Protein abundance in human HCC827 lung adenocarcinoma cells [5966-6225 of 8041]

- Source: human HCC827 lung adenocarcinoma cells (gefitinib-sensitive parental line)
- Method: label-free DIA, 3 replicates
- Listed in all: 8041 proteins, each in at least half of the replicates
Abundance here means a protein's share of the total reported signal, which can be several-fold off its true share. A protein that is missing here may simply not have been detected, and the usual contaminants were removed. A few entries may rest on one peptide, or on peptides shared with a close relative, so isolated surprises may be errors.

symbol,share (ppm)
POLR2D,13
SLC27A3,13
OGFOD3,13
MAP3K7,13
SDHAF4,13
B4GALNT3,13
ERCC3,13
NEURL4,13
KMT2B,13
SNX33,13
SDR39U1,13
NT5C3B,13
FBXL15,13
CRADD,13
PBXIP1,13
WDR73,13
TNIP1,13
FGD6,13
NXT1,13
GM2A,13
LENG8,13
CHAF1A,12
RPS19BP1,12
ALS2CL,12
EVI5L,12
TP53I3,12
MTMR2,12
CHI3L2,12
ELOF1,12
TTK,12
MT1F,12
ACOT11,12
TERF1,12
SCPEP1,12
BCL2L11,12
DYRK1A,12
ADSS1,12
ARHGEF39,12
OCC1,12
HSPG2,12
TUBGCP6,12
ZNF668,12
SDHAF2,12
NEK2,12
ABHD5,12
RPS6KA5,12
KRIT1,12
SEC22A,12
TAOK2,12
IKBKB,12
COMMD1,12
AFAP1,12
COMMD8,12
USP1,12
MTRF1,12
EPG5,12
ERLIN1,12
NOS1AP,12
FRA10AC1,12
RBKS,12
GBP3,12
SAC3D1,12
LOXL2,12
TFAP4,12
CTBS,12
HDHD2,12
IFIT1,12
TXNDC9,12
RNF26,12
KATNAL1,12
ZNF865,12
FAM174A,12
TMEM30B,12
TRIM59,12
KIF13A,12
TRAPPC11,12
HOOK3,12
GFER,12
LDB1,12
COA5,12
KCTD21,12
NAA30,12
IPPK,12
MEAF6,12
SLC25A25,12
PLD1,12
BTBD9,12
RAB6C,12
MARS2,12
SLC37A4,12
PPM1H,12
GXYLT1,12
QPCTL,12
CDPF1,12
NAV3,12
SYVN1,12
F8A1,12
PABIR1,12
TMEM209,12
ARSD,12
DDHD1,12
MAPRE2,12
AMBRA1,12
VPS37B,12
WDCP,12
KLHL11,12
NDUFAF8,12
ABL1,12
NUS1,12
FBXW9,12
RFX1,12
PDE6D,12
BRCA2,12
ANAPC4,12
MUC13,12
WAC,12
C1orf226,12
IDO1,12
ARPP19,12
CDKN1B,12
UTP23,12
ISCA1,12
CARD19,12
CDCA2,12
KLHDC3,12
MT-CO1,12
JADE1,12
NRP2,12
GTSE1,12
SPNS1,12
MCRS1,12
ZBTB7B,12
TBC1D2B,12
PRR12,12
SYT10,12
DSN1,12
KIAA0319L,12
ITSN1,12
LCMT2,12
MAP3K4,12
BRD3,12
NUF2,12
NEDD4,12
ZMYM1,12
SAMD4B,12
ZMYM4,12
TOP3B,12
SEPHS2,12
METTL9,12
CYP1B1,12
FCSK,11
CAMK2G,11
HNF4G,11
PRR36,11
KLHL20,11
ZNF776,11
IRF7,11
CDC42BPA,11
NCS1,11
SPPL2A,11
FYTTD1,11
YIF1B,11
SEL1L3,11
CHKB,11
PIP4P1,11
RNASEH1,11
CENPE,11
BCL2L1,11
SORBS3,11
TRAF7,11
PCCA,11
NSMAF,11
FRMD5,11
MEST,11
FAHD2A,11
TTC21B,11
MXRA7,11
ZNF24,11
CSPP1,11
CHUK,11
PALS2,11
PHLDA2,11
DAPK1,11
ZNF316,11
TSEN15,11
YIPF1,11
ZNF407,11
SMYD4,11
TMT1A,11
ATE1,11
CHCHD7,11
MAPK13,11
NME6,11
COX7A2L,11
NDUFA2,11
DNASE2,11
USP30,11
TFDP1,11
MT-ND1,11
RPUSD4,11
DERL2,11
FTL,11
FBH1,11
BLOC1S6,11
MID1IP1,11
TAF9,11
POP7,11
AGAP3,11
INTS12,11
PARVB,11
STYX,11
FNIP1,11
DENND2D,11
GPATCH2,11
CHRAC1,11
PLEKHA1,11
PTER,11
TTC33,11
NABP2,11
INTS14,11
UGGT2,11
PLPP6,11
WASH3P/WASH2P,11
NHEJ1,11
HCFC2,11
CHD6,11
FBLIM1,11
UQCC1,11
UBN1,11
P3H4,11
PNMA2,11
OSBPL1A,11
TXNDC15,11
POLD4,11
ORC2,11
ABI2,11
SLC35F2,11
PLEKHM1,11
RBM38,11
DEFB4A,11
NOM1,11
SERPINB6,11
BIRC2,11
ATN1,11
TOR1B,11
MRS2,11
CENPU,11
HLA-F,11
RAP2A,11
GPNMB,11
PPP1R11,11
LCK,11
PARL,11
RIMOC1,11
KIFC3,11
RFT1,11
CDK19,11
NDUFS4,11
TMEM120A,11
JUNB,11